Title: Angel2 – Angel homolog 2, Rattus norvegicus

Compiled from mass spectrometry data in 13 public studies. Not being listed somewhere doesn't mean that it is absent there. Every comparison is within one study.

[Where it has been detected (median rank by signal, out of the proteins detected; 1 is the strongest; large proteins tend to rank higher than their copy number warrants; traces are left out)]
  cardiomyocytes  rank 2700 of 5500 (1 study)
  INS-1 cells  rank 2700 of 5000 (1 study)
  kidney  rank 3500 of 7600 (2 studies, 3200 to 3800)
  heart  rank 3300 of 6400 (3 studies, 2100 to 3500)
  liver  rank 3400 of 5600 (2 studies, 2800 to 4100)
  kidney tubules  rank 3600 of 5900 (1 study)
  neurointermediate lobe of pituitary  rank 4500 of 7400 (2 studies, 3800 to 5100)
  hippocampus  rank 4800 of 8500 (2 studies, 4400 to 5100)
  glomerulus  rank 4100 of 6200 (1 study)
  bone marrow mesenchymal stromal cells  rank 5000 of 7300 (1 study)